Title: aldh1l1 – 10-formyltetrahydrofolate dehydrogenase in Danio rerio

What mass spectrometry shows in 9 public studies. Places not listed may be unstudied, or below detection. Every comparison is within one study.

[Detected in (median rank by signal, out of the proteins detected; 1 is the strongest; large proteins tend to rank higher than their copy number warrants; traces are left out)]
liver; no. 46 of 3000 (2 studies, 34 to 57)
gut; no. 32 of 480 (1 study)
sperm; no. 380 of 4700 (1 study)
embryo; no. 500 of 7700 (1 study)
larva; no. 890 of 6000 (1 study)
atrium; no. 920 of 5300 (1 study)
ventricle; no. 910 of 5000 (1 study)
gastrointestinal tract; no. 780 of 1700 (1 study)
larval trunk; no. 2200 of 5700 (1 study)